**Germin-like protein subfamily 1 member 11 (At5g38940), Arabidopsis thaliana [Q9FMA8]**

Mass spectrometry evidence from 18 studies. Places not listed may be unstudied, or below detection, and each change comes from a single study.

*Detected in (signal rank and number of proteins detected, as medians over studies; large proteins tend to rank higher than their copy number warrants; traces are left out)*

• root | rank 240 of 6600 (3 studies, 190 to 4000)
• phyllosphere (Methylobacterium extorquens with Arabidopsis thaliana) | rank 840 of 2200 (1 study)
• shoot | rank 1500 of 5200 (4 studies, 490 to 2200)
• whole plant | rank 2000 of 6500 (3 studies, 1400 to 3800)
• rosette | rank 1700 of 4600 (2 studies, 1100 to 2300)
• seedling | rank 1900 of 5400 (5 studies, 1800 to 3500)

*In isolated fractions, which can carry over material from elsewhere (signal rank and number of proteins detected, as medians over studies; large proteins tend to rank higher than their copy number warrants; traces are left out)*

• rosette, apoplast | rank 120 of 780 (1 study)

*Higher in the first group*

• carbon starvation vs control with carbon — Arabidopsis thaliana Col-0 plants — 4.2-fold (n=4)

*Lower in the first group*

• lhy cca1 mutant vs wild type, both at 15 min twilight — rosettes of Arabidopsis thaliana Col-0 plants grown in 12 h light/12 h dark — 1.9-fold (n=4)
• lhy cca1 mutant vs wild type, both at 60 min twilight — rosettes of Arabidopsis thaliana Col-0 plants grown in 12 h light/12 h dark — 2-fold (n=4)
• 150 mM NaCl for 2 days vs untreated, in Col-0 — seedlings of Arabidopsis thaliana Col-0 — 2-fold (n=3)
• 150 mM NaCl for 2 days vs untreated, in bes1-D — seedlings of Arabidopsis thaliana bes1-D mutant — 3.5-fold (n=3)
• lincomycin vs untreated, in Col-0 — 6-day-old Arabidopsis thaliana Col-0 seedlings — 2.3-fold (n=3)
• proUBQ10::sfGFP-MfnG (OMY-producing) vs wild type — shoots of 14-day-old Arabidopsis thaliana seedlings grown on MS Gelzan plates — 1.9-fold (n=3)
• nitrogen starvation vs control with nitrogen — Arabidopsis thaliana Col-0 plants — 1.8-fold (n=4)
• nitrogen starvation vs control with nitrogen, in atg5 knockout — Arabidopsis thaliana plants — 2.1-fold (n=4)
• nitrogen starvation vs control with nitrogen, in atg7 knockout — Arabidopsis thaliana plants — 1.5-fold (n=4)
• nitrogen starvation vs control with nitrogen, in atg8 nine-gene mutant — Arabidopsis thaliana plants — 1.8-fold (n=4)

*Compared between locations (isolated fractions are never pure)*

• purified trichomes vs trichome-depleted leaf — Arabidopsis thaliana — quantified only in Purified trichomes (n=4)